Immunity related GTPase Q (IRGQ) in Chlorocebus sabaeus

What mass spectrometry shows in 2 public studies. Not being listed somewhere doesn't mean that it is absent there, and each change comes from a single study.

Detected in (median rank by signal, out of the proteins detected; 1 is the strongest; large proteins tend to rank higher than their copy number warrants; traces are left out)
• COS-7 cells; #1100 of 7900 (1 study)
• Vero E6 cells (Chlorocebus sabaeus with Severe acute respiratory syndrome coronavirus 2); #2400 of 6100 (1 study)
• Vero E6 cells; #2700 of 6100 (1 study)